Rab20 (Ras-related protein Rab-20), Mus musculus

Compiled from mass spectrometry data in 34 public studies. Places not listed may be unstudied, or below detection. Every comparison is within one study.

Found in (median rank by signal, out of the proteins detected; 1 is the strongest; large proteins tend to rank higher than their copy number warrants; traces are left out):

- spinal cord macrophages — #280 of 8400 (1 study)
- testis — #3000 of 8900 (2 studies, 2400 to 3700)
- morula — #2400 of 4300 (2 studies, 2200 to 2500)
- bone marrow-derived macrophages — #3000 of 6400 (2 studies, 2700 to 3200)
- Hepa 1-6 cells — #3400 of 7800 (1 study)
- splenic red pulp macrophages — #3300 of 6400 (1 study)
- late 2-cell embryo — #3100 of 5200 (2 studies, 3100 to 3200)
- liver sinusoidal endothelial cells — #4000 of 6500 (1 study)
- ML-1 cells — #4200 of 7000 (1 study)
- BV-2 cells — #4700 of 8100 (1 study)
- colon — #5000 of 8800 (1 study)
- kidney — #4700 of 7700 (2 studies, 4600 to 4700)
- IMG microglial cells — #4800 of 7300 (1 study)
- brain endothelial cells — #4800 of 7200 (1 study)
- hippocampus — #4800 of 6800 (1 study)
- colon epithelial cells — #5200 of 7700 (1 study)

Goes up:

- Myc knockout vs control — splenic follicular B cells from mice, sorted and activated in culture with anti-IgM and IL-4 for 24 h — 3.2-fold (n=3)
- activated vs naive — primary B cells from mouse lymph nodes — quantified only in Activated control (n=3)
- LPS and IL-4 (24 h) vs naive — CD19+ B cells sorted from lymph nodes of adult C57BL/6 mice — quantified only in LPS + IL-4 (n=3)
- TLR9 ligand added vs none, in wild-type B cells stimulated with anti-IgM and anti-CD40 — splenic CD23+ B cells from mice, purified and stimulated in vitro — 2.5-fold (n=4)
- TLR9 ligand added vs none, in Rock1 knockout B cells stimulated with anti-IgM and anti-CD40 — splenic CD23+ B cells from mice, purified and stimulated in vitro — 2.2-fold (n=4)
- Compound 27 Elovl1 inhibitor (7 days) vs vehicle — membrane fraction of bone marrow cells from INR leukemic mice co-cultured with bone marrow endothelial cells — 4.3-fold (n=3)
- FOXK1 overexpression vs empty vector, both activated with CD3/CD28 for 48 h — primary CD4+ T cells from mice transduced with a Foxk1 vector vs primary CD4+ T cells from mice transduced with an empty vector — 1.5-fold (n=4)
- DSS colitis day 10 vs healthy — decellularized extracellular matrix of colon from mice — 2.8-fold (n=5)
- LPS (24 h) vs untreated, in wild type cells — immortalized adult-derived mouse microglial (IMG) cells — 3.2-fold (n=3)
- LPS (24 h) vs untreated, in Kdm5b knockout cells — immortalized adult-derived mouse microglial (IMG) cells — 2.5-fold (n=3)
- Mycobacterium tuberculosis infection (MOI 5, 24 h) vs uninfected — J774.2 mouse macrophage cells — 2-fold (n=3)
- 4 weeks vs 1 week of age — kidney of C57BL/6J mice — 1.5-fold (n=10)
- sepsis-associated acute kidney injury vs sepsis without kidney injury, both 24 h after LPS — kidney of adult male C57BL/6 mice — 1.7-fold (n=6)
- late 2-cell embryo vs late 1-cell embryo — mouse oocytes and preimplantation embryos — quantified only in late 2-cell (n=3)
- LPS (100 ng/ml, 24 h) vs untrained — macrophages differentiated in culture from mouse Hoxb8 progenitors with M-CSF — 1.9-fold (n=4)
- poly(I:C) (10 µg/ml, 24 h) vs untrained — macrophages differentiated in culture from mouse Hoxb8 progenitors with M-CSF — 2.5-fold (n=4)
- CpG vs mock — MutuDC dendritic cell line from mouse — 18-fold (n=3)
- IFN-γ activation vs resting — phagosomes isolated from RAW264.7 mouse macrophages — quantified only in IFN-γ (n=3)
- pathogenic Th2 (TSLP + anti-GITR) vs classical Th2 polarisation, in HDAC1 knockout cells — in vitro polarised CD4+ T cells from spleen and lymph nodes of mice — 2.3-fold (n=4)

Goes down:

- LPS plus dexamethasone vs LPS alone (24 h) — bone marrow-derived macrophages differentiated in vitro with M-CSF from C57BL/6J mice — 1.5-fold (n=4)
- wild-type C. rodentium-attached cells (6 dpi) vs uninfected — EpCAM+ colonic epithelial cells sorted from distal colon of C57BL/6 mice — 1.6-fold (n=3)
- CRM12 C. rodentium-attached cells (6 dpi) vs uninfected — EpCAM+ colonic epithelial cells sorted from distal colon of C57BL/6 mice — 1.3-fold (n=3)